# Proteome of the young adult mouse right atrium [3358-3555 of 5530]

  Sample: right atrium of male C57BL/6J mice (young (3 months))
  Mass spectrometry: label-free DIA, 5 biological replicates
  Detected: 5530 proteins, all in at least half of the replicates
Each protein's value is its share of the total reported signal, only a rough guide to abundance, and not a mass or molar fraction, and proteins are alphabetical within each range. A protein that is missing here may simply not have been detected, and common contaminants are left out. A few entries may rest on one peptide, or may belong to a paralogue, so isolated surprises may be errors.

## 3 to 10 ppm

| gene | protein |
| --- | --- |
| Aasdhppt | L-aminoadipate-semialdehyde dehydrogenase-phosphopantetheinyl transferase |
| Abhd4 | (Lyso)-N-acylphosphatidylethanolamine lipase |
| Abhd5 | 1-acylglycerol-3-phosphate O-acyltransferase ABHD5 |
| Add2 | Beta-adducin |
| Adprh | ADP-ribosylhydrolase ARH1 |
| Akap8 | A-kinase anchor protein 8 |
| Akt1 | RAC-alpha serine/threonine-protein kinase |
| Alg2 | Alpha-1,3/1,6-mannosyltransferase ALG2 |
| Anapc1 | Anaphase-promoting complex subunit 1 |
| Ankle2 | Ankyrin repeat and LEM domain-containing protein 2 |
| Ankmy2 | Ankyrin repeat and MYND domain-containing protein 2 |
| Apoc1 | Apolipoprotein C-I |
| App | Amyloid-beta precursor protein |
| Arhgap32 | Rho GTPase-activating protein 32 |
| Arl8a | ADP-ribosylation factor-like protein 8A |
| Arsb | Arylsulfatase B |
| Atg7 | Ubiquitin-like modifier-activating enzyme ATG7 |
| Axl | Tyrosine-protein kinase receptor UFO |
| Brcc3 | Lys-63-specific deubiquitinase BRCC36 |
| C2 | Complement C2 |
| C8b | Complement component C8 beta chain |
| Cacnb2 | Voltage-dependent L-type calcium channel subunit beta-2 |
| Capn7 | Calpain-7 |
| Ccdc47 | PAT complex subunit CCDC47 |
| Ccpg1 | Cell cycle progression protein 1 |
| Cdc42ep1 | Cdc42 effector protein 1 |
| Cdk6 | Cyclin-dependent kinase 6 |
| Ciapin1 | Anamorsin |
| Cnot10 | CCR4-NOT transcription complex subunit 10 |
| Coa6 | Cytochrome c oxidase assembly factor 6 homolog |
| Col11a2 | Collagen alpha-2(XI) chain |
| Commd1 | COMM domain-containing protein 1 |
| Cox17 | Cytochrome c oxidase copper chaperone |
| Cpn1 | Carboxypeptidase N catalytic chain |
| Cpsf1 | Cleavage and polyadenylation specificity factor subunit 1 |
| Crnkl1 | Crooked neck-like protein 1 |
| Csnk2a2 | Casein kinase II subunit alpha' |
| Cuedc1 | CUE domain-containing protein 1 |
| Cuedc2 | CUE domain-containing protein 2 |
| Cyp2s1 | Cytochrome P450 2S1 |
| Dapk3 | Death-associated protein kinase 3 |
| Dcaf6 | DDB1- and CUL4-associated factor 6 |
| Dcxr | L-xylulose reductase |
| Ddhd1 | Phospholipase DDHD1 |
| Dennd10 | DENN domain-containing protein 10 |
| Deptor | DEP domain-containing mTOR-interacting protein |
| Dera | Deoxyribose-phosphate aldolase |
| Dhx36 | ATP-dependent DNA/RNA helicase DHX36 |
| Dmac2 | Distal membrane-arm assembly complex protein 2 |
| Dnajb12 | DnaJ homolog subfamily B member 12 |
| Dnajc25 | DnaJ homolog subfamily C member 25 |
| Dnajc8 | DnaJ homolog subfamily C member 8 |
| Drap1 | Dr1-associated corepressor |
| Egfr | Epidermal growth factor receptor |
| Ehbp1l1 | EH domain-binding protein 1-like protein 1 |
| Entpd5 | Ectonucleoside triphosphate diphosphohydrolase 5 |
| Exosc9 | Exosome complex component RRP45 |
| F13b | Coagulation factor XIII B chain |
| Fcgr2 | Low affinity immunoglobulin gamma Fc region receptor II |
| Fcho2 | F-BAR domain only protein 2 |
| Fgf13 | Fibroblast growth factor 13 |
| Fkbp11 | Peptidyl-prolyl cis-trans isomerase FKBP11 |
| Fkbp15 | FK506-binding protein 15 |
| Focad | Focadhesin |
| Fsd1l | FSD1-like protein |
| Ganc | Neutral alpha-glucosidase C |
| Gbp3 | Guanylate-binding protein 3 |
| Gga2 | ADP-ribosylation factor-binding protein GGA2 |
| Ggcx | Vitamin K-dependent gamma-carboxylase |
| Gipc1 | PDZ domain-containing protein GIPC1 |
| Golga3 | Golgin subfamily A member 3 |
| Gpat3 | Glycerol-3-phosphate acyltransferase 3 |
| Gpihbp1 | Glycosylphosphatidylinositol-anchored high density lipoprotein-binding protein 1 |
| Gspt2 | Eukaryotic peptide chain release factor GTP-binding subunit ERF3B |
| Hexim1 | Protein HEXIM1 |
| Hif1an | Hypoxia-inducible factor 1-alpha inhibitor |
| Igkv5-48 | Immunoglobulin kappa variable 5-48 |
| Ipo9 | Importin-9 |
| Las1l | Ribosomal biogenesis protein LAS1L |
| Lipa | Lysosomal acid lipase/cholesteryl ester hydrolase |
| Lpgat1 | Acyl-CoA:lysophosphatidylglycerol acyltransferase 1 |
| Lsm14b | Protein LSM14 homolog B |
| Lyve1 | Lymphatic vessel endothelial hyaluronic acid receptor 1 |
| Mad1l1 | Mitotic spindle assembly checkpoint protein MAD1 |
| Mapkapk3 | MAP kinase-activated protein kinase 3 |
| Mast2 | Microtubule-associated serine/threonine-protein kinase 2 |
| Mblac2 | Acyl-coenzyme A thioesterase MBLAC2 |
| Meak7 | MTOR-associated protein MEAK7 |
| Megf6 | Multiple epidermal growth factor-like domains protein 6 |
| Mettl17 | Ribosome assembly protein METTL17, mitochondrial |
| Micu1 | Calcium uptake protein 1, mitochondrial |
| Mios | GATOR2 complex protein MIOS |
| Mon2 | Protein MON2 homolog |
| Mrrf | Ribosome-recycling factor, mitochondrial |
| Mtmr2 | Phosphatidylinositol-3,5-bisphosphate 3-phosphatase MTMR2 |
| Mxra8 | Matrix remodeling-associated protein 8 |
| Myo6 | Unconventional myosin-VI |
| Naa30 | N-alpha-acetyltransferase 30 |
| Nckipsd | NCK-interacting protein with SH3 domain |
| Nde1 | Nuclear distribution protein nudE homolog 1 |
| Ndnf | Protein NDNF |
| Nelfb | Negative elongation factor B |
| Nkiras2 | NF-kappa-B inhibitor-interacting Ras-like protein 2 |
| Nmnat1 | Nicotinamide/nicotinic acid mononucleotide adenylyltransferase 1 |
| Nptn | Neuroplastin |
| Nrbp2 | Nuclear receptor-binding protein 2 |
| Nt5c | 5'(3')-deoxyribonucleotidase, cytosolic type |
| Nucks1 | Nuclear ubiquitous casein and cyclin-dependent kinase substrate 1 |
| Nudcd2 | NudC domain-containing protein 2 |
| Nudt12 | NAD-capped RNA hydrolase NUDT12 |
| Nup107 | Nuclear pore complex protein Nup107 |
| Nup133 | Nuclear pore complex protein Nup133 |
| Ociad2 | OCIA domain-containing protein 2 |
| P01630 | Ig kappa chain V-II region 7S34.1 |
| P01843 | Ig lambda-1 chain C region |
| P3h1 | Prolyl 3-hydroxylase 1 |
| Parp9 | Protein mono-ADP-ribosyltransferase PARP9 |
| Pck1 | Phosphoenolpyruvate carboxykinase, cytosolic [GTP] |
| Pcmtd1 | Protein-L-isoaspartate O-methyltransferase domain-containing protein 1 |
| Pcmtd2 | Protein-L-isoaspartate O-methyltransferase domain-containing protein 2 |
| Pdcl | Phosducin-like protein |
| Pgls | 6-phosphogluconolactonase |
| Phlda3 | Pleckstrin homology-like domain family A member 3 |
| Phospho2 | Pyridoxal phosphate phosphatase PHOSPHO2 |
| Pip4p2 | Type 2 phosphatidylinositol 4,5-bisphosphate 4-phosphatase |
| Plcg1 | 1-phosphatidylinositol 4,5-bisphosphate phosphodiesterase gamma-1 |
| Ppfia3 | Liprin-alpha-3 |
| Prpf38b | Pre-mRNA-splicing factor 38B |
| Ptbp2 | Polypyrimidine tract-binding protein 2 |
| Pter | N-acetyltaurine hydrolase |
| Ptpn2 | Tyrosine-protein phosphatase non-receptor type 2 |
| Ptpn23 | Tyrosine-protein phosphatase non-receptor type 23 |
| Ptprm | Receptor-type tyrosine-protein phosphatase mu |
| Ptrh2 | Peptidyl-tRNA hydrolase 2, mitochondrial |
| Rab3ip | Rab-3A-interacting protein |
| Rbm10 | RNA-binding protein 10 |
| Rbm15 | RNA-binding protein 15 |
| Rbm20 | RNA-binding protein 20 |
| Rnf14 | E3 ubiquitin-protein ligase RNF14 |
| Rprd1a | Regulation of nuclear pre-mRNA domain-containing protein 1A |
| Rps6ka4 | Ribosomal protein S6 kinase alpha-4 |
| Scaf4 | SR-related and CTD-associated factor 4 |
| Scrib | Protein scribble homolog |
| Sema4b | Semaphorin-4B |
| Septin5 | Septin-5 |
| Serinc1 | Serine incorporator 1 |
| Sestd1 | SEC14 domain and spectrin repeat-containing protein 1 |
| Shc1 | SHC-transforming protein 1 |
| Slc1a5 | Neutral amino acid transporter B(0) |
| Smim8 | Small integral membrane protein 8 |
| Snca | Alpha-synuclein |
| Son | Protein SON |
| Sorbs3 | Vinexin |
| Sord | Sorbitol dehydrogenase |
| Spta1 | Spectrin alpha chain, erythrocytic 1 |
| Stag1 | Cohesin subunit SA-1 |
| Stk24 | Serine/threonine-protein kinase 24 |
| Strn4 | Striatin-4 |
| Stx16 | Syntaxin-16 |
| Stx2 | Syntaxin-2 |
| Stxbp5 | Syntaxin-binding protein 5 |
| Supt16h | FACT complex subunit SPT16 |
| Supt6h | Transcription elongation factor SPT6 |
| Tanc1 | Protein TANC1 |
| Taok1 | Serine/threonine-protein kinase TAO1 |
| Tbc1d1 | TBC1 domain family member 1 |
| Tbc1d15 | TBC1 domain family member 15 |
| Tbc1d23 | TBC1 domain family member 23 |
| Tbl1x | F-box-like/WD repeat-containing protein TBL1X |
| Tes | Testin |
| Thbs3 | Thrombospondin-3 |
| Thoc1 | THO complex subunit 1 |
| Tm9sf1 | Transmembrane 9 superfamily member 1 |
| Tmem214 | Transmembrane protein 214 |
| Tmem70 | Transmembrane protein 70, mitochondrial |
| Tnpo3 | Transportin-3 |
| Tpd52 | Tumor protein D52 |
| Tpmt | Thiopurine S-methyltransferase |
| Trappc9 | Trafficking protein particle complex subunit 9 |
| Trim47 | E3 ubiquitin-protein ligase TRIM47 |
| Trip12 | E3 ubiquitin-protein ligase TRIP12 |
| Tubb3 | Tubulin beta-3 chain |
| Txndc5 | Thioredoxin domain-containing protein 5 |
| Txnrd3 | Thioredoxin reductase 3 |
| Uaca | Uveal autoantigen with coiled-coil domains and ankyrin repeats |
| Ubap2 | Ubiquitin-associated protein 2 |
| Ube4b | Ubiquitin conjugation factor E4 B |
| Upf2 | Regulator of nonsense transcripts 2 |
| Usp10 | Ubiquitin carboxyl-terminal hydrolase 10 |
| Vac14 | Protein VAC14 homolog |
| Vcpip1 | Deubiquitinating protein VCPIP1 |
| Vldlr | Very low-density lipoprotein receptor |
| Vma21 | Vacuolar ATPase assembly integral membrane protein Vma21 |
| Vps51 | Vacuolar protein sorting-associated protein 51 homolog |
| Wdr18 | WD repeat-containing protein 18 |
| Wdr45b | WD repeat domain phosphoinositide-interacting protein 3 |
| Zbtb20 | Zinc finger and BTB domain-containing protein 20 |
| Zc3h18 | Zinc finger CCCH domain-containing protein 18 |